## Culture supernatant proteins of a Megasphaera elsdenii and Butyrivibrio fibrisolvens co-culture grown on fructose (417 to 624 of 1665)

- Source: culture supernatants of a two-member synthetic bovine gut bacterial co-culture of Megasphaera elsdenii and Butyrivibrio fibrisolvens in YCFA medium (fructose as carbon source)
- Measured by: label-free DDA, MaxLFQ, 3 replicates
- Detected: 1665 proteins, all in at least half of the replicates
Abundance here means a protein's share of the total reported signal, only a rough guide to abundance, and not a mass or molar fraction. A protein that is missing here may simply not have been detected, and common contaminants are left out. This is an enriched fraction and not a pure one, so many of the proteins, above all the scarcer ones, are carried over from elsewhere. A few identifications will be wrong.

- SHH85517.1 4-methyl-5(b-hydroxyethyl)-thiazole monophosphate biosynthesis from Butyrivibrio fibrisolvens: 0.036%
- SHH82920.1 anthranilate synthase component 1 from Butyrivibrio fibrisolvens: 0.036%
- AVO74674.1 16S rRNA processing protein RimM from Megasphaera elsdenii: 0.036%
- SHJ06027.1 transcriptional attenuator, LytR family from Butyrivibrio fibrisolvens: 0.036%
- SHI39295.1 methionyl-tRNA synthetase from Butyrivibrio fibrisolvens: 0.036%
- SHI03517.1 hypothetical protein SAMN02745229_01335 from Butyrivibrio fibrisolvens: 0.036%
- SHI28465.1 UDP-galactopyranose mutase from Butyrivibrio fibrisolvens: 0.036%
- AVO75345.1 Hsp33 family molecular chaperone HslO from Megasphaera elsdenii: 0.036%
- WP_096241211.1 elongation factor Tu from Anaerobutyricum hallii: 0.036%
- SHJ00265.1 hypothetical protein SAMN02745229_03958 from Butyrivibrio fibrisolvens: 0.035%
- SHI15464.1 two-component system, chemotaxis family, response regulator CheY from Butyrivibrio fibrisolvens: 0.035%
- AVO74012.1 iron-containing alcohol dehydrogenase from Megasphaera elsdenii: 0.035%
- SHI26006.1 Fe-S cluster assembly ATP-binding protein from Butyrivibrio fibrisolvens: 0.035%
- SHJ06838.1 Predicted acetyltransferase from Butyrivibrio fibrisolvens: 0.035%
- SHI03810.1 dTDP-4-amino-4,6-dideoxygalactose transaminase from Butyrivibrio fibrisolvens: 0.035%
- AVO75295.1 HU family DNA-binding protein from Megasphaera elsdenii: 0.035%
- SHH48055.1 small subunit ribosomal protein S16 from Butyrivibrio fibrisolvens: 0.035%
- AVO74509.1 2,3-bisphosphoglycerate-independent phosphoglycerate mutase from Megasphaera elsdenii: 0.035%
- SHH55143.1 TldD protein from Butyrivibrio fibrisolvens: 0.035%
- SHI25959.1 1,4-alpha-glucan branching enzyme from Butyrivibrio fibrisolvens: 0.035%
- AVO74379.1 bifunctional hydroxymethylpyrimidine kinase/phosphomethylpyrimidine kinase from Megasphaera elsdenii: 0.035%
- SHI84818.1 electron transport complex protein RnfG from Butyrivibrio fibrisolvens: 0.034%
- SHI27112.1 protein translocase subunit secY/sec61 alpha from Butyrivibrio fibrisolvens: 0.034%
- SHH67574.1 anti-sigma B factor antagonist from Butyrivibrio fibrisolvens: 0.034%
- SHI71951.1 Listeria/Bacterioides repeat-containing protein, partial from Butyrivibrio fibrisolvens: 0.034%
- SHI77965.1 F-type H+-transporting ATPase subunit alpha from Butyrivibrio fibrisolvens: 0.034%
- AVO74411.1 tyrosine--tRNA ligase from Megasphaera elsdenii: 0.034%
- SHI24512.1 phenylalanyl-tRNA synthetase, alpha subunit from Butyrivibrio fibrisolvens: 0.034%
- SHJ06167.1 hypothetical protein SAMN02745229_04046 from Butyrivibrio fibrisolvens: 0.034%
- SHI94966.1 hypothetical protein SAMN02745229_03882 from Butyrivibrio fibrisolvens: 0.034%
- SHI80164.1 ABC-2 type transport system ATP-binding protein from Butyrivibrio fibrisolvens: 0.033%
- SHI93735.1 ABC-type sugar transport system, permease component from Butyrivibrio fibrisolvens: 0.033%
- SHI18580.1 multiple sugar transport system ATP-binding protein from Butyrivibrio fibrisolvens: 0.033%
- SHI13530.1 Helix-turn-helix from Butyrivibrio fibrisolvens: 0.033%
- SHI22849.1 Chromosome partitioning ATPase, Mrp family, contains Fe-S cluster from Butyrivibrio fibrisolvens: 0.033%
- SHI25488.1 DNA-binding response regulator, OmpR family, contains REC and winged-helix (wHTH) domain from Butyrivibrio fibrisolvens: 0.033%
- SHI13865.1 LL-diaminopimelate aminotransferase apoenzyme from Butyrivibrio fibrisolvens: 0.033%
- AVO74152.1 diaminopimelate epimerase from Megasphaera elsdenii: 0.033%
- SHH83840.1 tryptophan synthase beta chain from Butyrivibrio fibrisolvens: 0.033%
- SHI27777.1 valyl-tRNA synthetase from Butyrivibrio fibrisolvens: 0.033%
- AVO74780.1 peptidase M16 from Megasphaera elsdenii: 0.032%
- AVO75179.1 glutamine synthetase from Megasphaera elsdenii: 0.032%
- SHI22836.1 3-isopropylmalate/(R)-2-methylmalate dehydratase large subunit from Butyrivibrio fibrisolvens: 0.032%
- SHH89006.1 cell division inhibitor SepF from Butyrivibrio fibrisolvens: 0.032%
- AVO75103.1 electron transfer flavoprotein subunit alpha/FixB family protein from Megasphaera elsdenii: 0.032%
- SHI72801.1 aspartyl aminopeptidase from Butyrivibrio fibrisolvens: 0.032%
- SHI98010.1 phosphoglucosamine mutase from Butyrivibrio fibrisolvens: 0.032%
- SHI34871.1 Alpha galactosidase A from Butyrivibrio fibrisolvens: 0.032%
- SHI20685.1 PTS HPr component phosphorylation site from Butyrivibrio fibrisolvens: 0.032%
- SHI29915.1 trigger factor from Butyrivibrio fibrisolvens: 0.032%
- AVO74231.1 phosphoribosylformylglycinamidine synthase from Megasphaera elsdenii: 0.032%
- SHI47034.1 arabinogalactan oligomer / maltooligosaccharide transport system permease protein from Butyrivibrio fibrisolvens: 0.031%
- SHI46249.1 glutamine synthetase from Butyrivibrio fibrisolvens: 0.031%
- SHI72592.1 thioredoxin reductase (NADPH) from Butyrivibrio fibrisolvens: 0.031%
- SHH48736.1 ribose-phosphate pyrophosphokinase from Butyrivibrio fibrisolvens: 0.031%
- SHH03162.1 chorismate synthase from Butyrivibrio fibrisolvens: 0.031%
- SHH02117.1 hypothetical protein SAMN02745229_00015 from Butyrivibrio fibrisolvens: 0.031%
- AVO73690.1 co-chaperone GroES from Megasphaera elsdenii: 0.031%
- SHI70739.1 cellobiose phosphorylase from Butyrivibrio fibrisolvens: 0.031%
- AVO75440.1 amidophosphoribosyltransferase from Megasphaera elsdenii: 0.031%
- AVO73486.1 hypothetical protein C6362_00120 from Megasphaera elsdenii: 0.031%
- AVO75221.1 glutamate-1-semialdehyde-2,1-aminomutase from Megasphaera elsdenii: 0.031%
- AVO74664.1 pyridoxal phosphate-dependent aminotransferase from Megasphaera elsdenii: 0.031%
- SHI26166.1 hypothetical protein SAMN02745229_02534 from Butyrivibrio fibrisolvens: 0.031%
- SHH68137.1 DNA-binding transcriptional regulator, Lrp family from Butyrivibrio fibrisolvens: 0.03%
- SHH84378.1 NAD(P)H dehydrogenase (quinone) from Butyrivibrio fibrisolvens: 0.03%
- SHI90616.1 uridine kinase from Butyrivibrio fibrisolvens: 0.03%
- SHI60082.1 hypothetical protein SAMN02745229_03342 from Butyrivibrio fibrisolvens: 0.03%
- SHJ07141.1 TIGR00266 family protein from Butyrivibrio fibrisolvens: 0.03%
- AVO73845.1 arginine--tRNA ligase from Megasphaera elsdenii: 0.03%
- AVO75469.1 phosphoribosylaminoimidazolesuccinocarboxamide synthase from Megasphaera elsdenii: 0.03%
- SHH87656.1 PmbA protein from Butyrivibrio fibrisolvens: 0.03%
- SHH85703.1 alpha-N-arabinofuranosidase from Butyrivibrio fibrisolvens: 0.03%
- SHI11586.1 transcriptional regulator, TetR family from Butyrivibrio fibrisolvens: 0.03%
- SHI12585.1 O-acetylhomoserine (thiol)-lyase from Butyrivibrio fibrisolvens: 0.03%
- SHI20070.1 dipeptidase from Butyrivibrio fibrisolvens: 0.03%
- SHI80579.1 phosphoserine phosphatase from Butyrivibrio fibrisolvens: 0.03%
- SHI52269.1 peptidyl-prolyl cis-trans isomerase B (cyclophilin B) from Butyrivibrio fibrisolvens: 0.03%
- SHI31646.1 UDP-4-amino-4,6-dideoxy-N-acetyl-beta-L-altrosamine transaminase from Butyrivibrio fibrisolvens: 0.03%
- AVO74296.1 NAD(P)/FAD-dependent oxidoreductase from Megasphaera elsdenii: 0.029%
- SHI27696.1 phosphoribosylaminoimidazole-succinocarboxamide synthase from Butyrivibrio fibrisolvens: 0.029%
- SHH88752.1 Cystathionine beta-lyase family protein involved in aluminum resistance from Butyrivibrio fibrisolvens: 0.029%
- SHH54537.1 hypothetical protein SAMN02745229_00632 from Butyrivibrio fibrisolvens: 0.029%
- AVO73757.1 acyl-CoA dehydrogenase from Megasphaera elsdenii: 0.029%
- AVO73685.1 RidA family protein from Megasphaera elsdenii: 0.029%
- SHI34729.1 Cell fate regulator YaaT, PSP1 superfamily (controls sporulation, competence, biofilm development) from Butyrivibrio fibrisolvens: 0.029%
- SHI92549.1 hypothetical protein SAMN02745229_03849 from Butyrivibrio fibrisolvens: 0.029%
- WP_014016182.1 iron-containing alcohol dehydrogenase from Megasphaera elsdenii: 0.029%
- AVO74929.1 isoleucine--tRNA ligase from Megasphaera elsdenii: 0.029%
- SHH45713.1 Multidrug efflux pump subunit AcrA (membrane-fusion protein) from Butyrivibrio fibrisolvens: 0.029%
- SHI29587.1 5'-nucleotidase /3'-nucleotidase /exopolyphosphatase from Butyrivibrio fibrisolvens: 0.029%
- SHH87880.1 purine-nucleoside phosphorylase from Butyrivibrio fibrisolvens: 0.029%
- AVO73519.1 molecular chaperone DnaK from Megasphaera elsdenii: 0.029%
- WP_013065490.1 aminoacyl-histidine dipeptidase from Prevotella ruminicola: 0.029%, detected in 2 of 3
- AVO74537.1 dihydroxyacetone kinase subunit DhaK from Megasphaera elsdenii: 0.029%
- SHH87911.1 5-methylthioadenosine/S-adenosylhomocysteine deaminase from Butyrivibrio fibrisolvens: 0.028%
- SHI26876.1 preprotein translocase subunit SecA from Butyrivibrio fibrisolvens: 0.028%
- SHH47599.1 phosphate:acyl-[acyl carrier protein] acyltransferase from Butyrivibrio fibrisolvens: 0.028%
- SHI40628.1 GTP-binding protein from Butyrivibrio fibrisolvens: 0.028%
- SHI13831.1 Molecular chaperone IbpA, HSP20 family from Butyrivibrio fibrisolvens: 0.028%
- SHH13428.1 flotillin from Butyrivibrio fibrisolvens: 0.028%
- SHH46662.1 methylglyoxal synthase from Butyrivibrio fibrisolvens: 0.028%
- SHI58472.1 1-deoxy-D-xylulose 5-phosphate reductoisomerase from Butyrivibrio fibrisolvens: 0.028%
- SHI20769.1 molecular chaperone DnaJ from Butyrivibrio fibrisolvens: 0.028%
- AVO74403.1 iron hydrogenase from Megasphaera elsdenii: 0.028%
- AVO73725.1 phosphoenolpyruvate synthase from Megasphaera elsdenii: 0.028%
- SHH46703.1 Flavorubredoxin from Butyrivibrio fibrisolvens: 0.028%
- AVO74409.1 fructose-bisphosphatase class III from Megasphaera elsdenii: 0.028%
- AVO74413.1 DNA-directed RNA polymerase subunit beta' from Megasphaera elsdenii: 0.028%
- SHI38533.1 zinc-ribbon domain-containing protein from Butyrivibrio fibrisolvens: 0.028%
- SHI27067.1 small subunit ribosomal protein S14 from Butyrivibrio fibrisolvens: 0.027%
- SHI11229.1 molecular chaperone HtpG from Butyrivibrio fibrisolvens: 0.027%
- AVO74940.1 NADP-dependent malic enzyme from Megasphaera elsdenii: 0.027%
- AVO74086.1 phosphopyruvate hydratase from Megasphaera elsdenii: 0.027%
- SHI17354.1 flagellin from Butyrivibrio fibrisolvens: 0.027%
- SHH82476.1 DNA-binding transcriptional regulator, MocR family, contains an aminotransferase domain from Butyrivibrio fibrisolvens: 0.027%
- AVO74197.1 hypothetical protein C6362_04165 from Megasphaera elsdenii: 0.027%
- SHI04307.1 stage V sporulation protein G from Butyrivibrio fibrisolvens: 0.027%
- SHH01657.1 Uncharacterized protein, UPF0371 family from Butyrivibrio fibrisolvens: 0.026%
- AVO73926.1 hypothetical protein C6362_02595 from Megasphaera elsdenii: 0.026%
- SHI98309.1 ATP-dependent Clp protease ATP-binding subunit ClpX from Butyrivibrio fibrisolvens: 0.026%
- SHI22195.1 L-ascorbate metabolism protein UlaG, beta-lactamase superfamily from Butyrivibrio fibrisolvens: 0.026%
- SHI49161.1 DNA-binding transcriptional regulator, MarR family from Butyrivibrio fibrisolvens: 0.026%
- AVO75531.1 ATP-dependent protease subunit HslV from Megasphaera elsdenii: 0.026%
- SHH85143.1 beta-fructofuranosidase from Butyrivibrio fibrisolvens: 0.026%
- SHI99591.1 5'-nucleotidase from Butyrivibrio fibrisolvens: 0.026%
- AVO74790.1 D-alanine--D-alanine ligase from Megasphaera elsdenii: 0.026%
- SHI53562.1 F-type H+-transporting ATPase subunit gamma from Butyrivibrio fibrisolvens: 0.026%
- SHI20055.1 UDP-N-acetylmuramoyl-tripeptide--D-alanyl-D-alanine ligase from Butyrivibrio fibrisolvens: 0.026%
- SHI31303.1 4Fe-4S single cluster domain-containing protein from Butyrivibrio fibrisolvens: 0.026%
- SHH88914.1 methylglyoxal synthase from Butyrivibrio fibrisolvens: 0.026%
- SHI22488.1 hypothetical protein SAMN02745229_02192 from Butyrivibrio fibrisolvens: 0.026%
- AVO74180.1 HPr family phosphocarrier protein from Megasphaera elsdenii: 0.026%
- SHI18727.1 xylulose-5-phosphate/fructose-6-phosphate phosphoketolase from Butyrivibrio fibrisolvens: 0.025%
- SHH41302.1 hypothetical protein SAMN02745229_00379 from Butyrivibrio fibrisolvens: 0.025%
- SHI24346.1 malate dehydrogenase (oxaloacetate-decarboxylating) from Butyrivibrio fibrisolvens: 0.025%
- SHI20392.1 dTDP-4-dehydrorhamnose reductase from Butyrivibrio fibrisolvens: 0.025%
- SHI27100.1 large subunit ribosomal protein L30 from Butyrivibrio fibrisolvens: 0.025%
- AVO75436.1 phosphoribosylamine--glycine ligase from Megasphaera elsdenii: 0.025%
- SHI23204.1 ATP phosphoribosyltransferase from Butyrivibrio fibrisolvens: 0.025%
- SHH56267.1 tripartite ATP-independent transporter solute receptor, DctP family from Butyrivibrio fibrisolvens: 0.025%
- AVO74243.1 dinitrogenase iron-molybdenum cofactor biosynthesis protein from Megasphaera elsdenii: 0.025%
- AVO74935.1 nicotinate phosphoribosyltransferase from Megasphaera elsdenii: 0.025%
- AVO74380.1 hypothetical protein C6362_05210 from Megasphaera elsdenii: 0.025%
- SHI36380.1 pyrroline-5-carboxylate reductase from Butyrivibrio fibrisolvens: 0.025%
- AVO73961.1 chorismate synthase from Megasphaera elsdenii: 0.025%
- SHI77667.1 acetolactate synthase, small subunit from Butyrivibrio fibrisolvens: 0.025%
- AVO74489.1 dihydroorotase from Megasphaera elsdenii: 0.025%
- SHI29155.1 carbohydrate diacid regulator from Butyrivibrio fibrisolvens: 0.025%
- AVO73793.1 nickel-dependent lactate racemase from Megasphaera elsdenii: 0.025%, detected in 2 of 3
- SHH43197.1 TIGR03943 family protein from Butyrivibrio fibrisolvens: 0.024%
- SHI03892.1 dTDP-4-amino-4,6-dideoxygalactose transaminase from Butyrivibrio fibrisolvens: 0.024%
- AVO73850.1 universal stress protein from Megasphaera elsdenii: 0.024%
- SHI27734.1 PH domain-containing protein from Butyrivibrio fibrisolvens: 0.024%
- SHH43156.1 Cobalamin synthesis protein cobW C-terminal domain-containing protein from Butyrivibrio fibrisolvens: 0.024%
- SHH48863.1 glycerol-3-phosphate dehydrogenase (NAD(P)+) from Butyrivibrio fibrisolvens: 0.024%
- AVO74232.1 30S ribosomal protein S6 from Megasphaera elsdenii: 0.024%
- SHI10804.1 glucosamine--fructose-6-phosphate aminotransferase (isomerizing) from Butyrivibrio fibrisolvens: 0.024%
- SHI24356.1 isocitrate dehydrogenase (NADP) from Butyrivibrio fibrisolvens: 0.024%
- SHI15297.1 RNA polymerase sigma factor for flagellar operon FliA from Butyrivibrio fibrisolvens: 0.024%
- SHI72841.1 serine O-acetyltransferase from Butyrivibrio fibrisolvens: 0.024%
- SHI88619.1 UDP-N-acetylglucosamine 2-epimerase (non-hydrolysing) from Butyrivibrio fibrisolvens: 0.024%
- SHI45374.1 hypothetical protein SAMN02745229_03103 from Butyrivibrio fibrisolvens: 0.024%
- AVO75387.1 cyclase family protein from Megasphaera elsdenii: 0.024%
- SHI36521.1 Membrane protein implicated in regulation of membrane protease activity from Butyrivibrio fibrisolvens: 0.024%
- SHI43864.1 dihydroorotate dehydrogenase electron transfer subunit from Butyrivibrio fibrisolvens: 0.024%
- SHI25992.1 cysteine desulfurase / selenocysteine lyase from Butyrivibrio fibrisolvens: 0.024%
- AVO74959.1 Fe-S cluster assembly ATPase SufC from Megasphaera elsdenii: 0.024%
- SHI10862.1 Inosine-uridine nucleoside N-ribohydrolase from Butyrivibrio fibrisolvens: 0.023%
- SHH47765.1 fused signal recognition particle receptor from Butyrivibrio fibrisolvens: 0.023%
- SHI72715.1 hypothetical protein SAMN02745229_03529 from Butyrivibrio fibrisolvens: 0.023%
- SHI25359.1 23S rRNA (guanosine2251-2'-O)-methyltransferase from Butyrivibrio fibrisolvens: 0.023%
- SHI59465.1 Uncharacterized conserved protein YloU, alkaline shock protein (Asp23) family from Butyrivibrio fibrisolvens: 0.023%
- AVO74451.1 50S ribosomal protein L17 from Megasphaera elsdenii: 0.023%
- SHH14251.1 hypothetical protein SAMN02745229_00341 from Butyrivibrio fibrisolvens: 0.023%
- AVO74586.1 pantetheine-phosphate adenylyltransferase from Megasphaera elsdenii: 0.023%
- SHI18241.1 Putative aminopeptidase FrvX from Butyrivibrio fibrisolvens: 0.023%
- SHI56946.1 PhoH-like ATPase from Butyrivibrio fibrisolvens: 0.023%
- SHH13764.1 Thioredoxin reductase from Butyrivibrio fibrisolvens: 0.023%
- SHI47346.1 carbamoyl-phosphate synthase small subunit from Butyrivibrio fibrisolvens: 0.023%
- SHH45879.1 simple sugar transport system ATP-binding protein from Butyrivibrio fibrisolvens: 0.023%
- SHI28422.1 hypothetical protein SAMN02745229_02757 from Butyrivibrio fibrisolvens: 0.023%
- AVO74131.1 ferritin from Megasphaera elsdenii: 0.023%
- SHI46494.1 5-(carboxyamino)imidazole ribonucleotide mutase from Butyrivibrio fibrisolvens: 0.023%
- SHH66576.1 4-deoxy-L-threo-5-hexosulose-uronate ketol-isomerase from Butyrivibrio fibrisolvens: 0.023%
- SHH82556.1 MoxR-like ATPase from Butyrivibrio fibrisolvens: 0.023%
- SHH94175.1 starch synthase from Butyrivibrio fibrisolvens: 0.023%
- SHI17699.1 LacI family transcriptional regulator from Butyrivibrio fibrisolvens: 0.023%, detected in 2 of 3
- SHH85093.1 putative aldouronate transport system permease protein from Butyrivibrio fibrisolvens: 0.022%
- SHI71090.1 carboxypeptidase Taq from Butyrivibrio fibrisolvens: 0.022%
- AVO74491.1 carbamoyl-phosphate synthase large subunit from Megasphaera elsdenii: 0.022%
- SHI55562.1 alpha-N-arabinofuranosidase from Butyrivibrio fibrisolvens: 0.022%
- SHI25865.1 histidine triad (HIT) family protein from Butyrivibrio fibrisolvens: 0.022%
- AVO74649.1 aspartate-semialdehyde dehydrogenase from Megasphaera elsdenii: 0.022%
- SHH94044.1 probable phosphoglycerate mutase from Butyrivibrio fibrisolvens: 0.022%
- SHI72678.1 two-component system, chemotaxis family, response regulator CheY from Butyrivibrio fibrisolvens: 0.022%
- SHI28493.1 carbon storage regulator, CsrA from Butyrivibrio fibrisolvens: 0.022%
- SHH83003.1 Cysteine-rich secretory protein family protein from Butyrivibrio fibrisolvens: 0.022%
- SHH94308.1 RNA polymerase Rpb6 from Butyrivibrio fibrisolvens: 0.022%
- SHI52903.1 beta-glucosidase from Butyrivibrio fibrisolvens: 0.022%
- SHI31365.1 GDSL-like Lipase/Acylhydrolase from Butyrivibrio fibrisolvens: 0.022%
- SHI18631.1 GTP cyclohydrolase I from Butyrivibrio fibrisolvens: 0.022%
- SHJ03344.1 aspartate aminotransferase from Butyrivibrio fibrisolvens: 0.022%
- AVO74813.1 alanine--tRNA ligase from Megasphaera elsdenii: 0.022%
- AVO74885.1 nickel-dependent lactate racemase from Megasphaera elsdenii: 0.022%
- SHI18521.1 FKBP-type peptidyl-prolyl cis-trans isomerase 2 from Butyrivibrio fibrisolvens: 0.022%
- WP_014016428.1 aminotransferase class I/II-fold pyridoxal phosphate-dependent enzyme from Megasphaera elsdenii: 0.022%
- AVO75100.1 PhzF family phenazine biosynthesis protein from Megasphaera elsdenii: 0.021%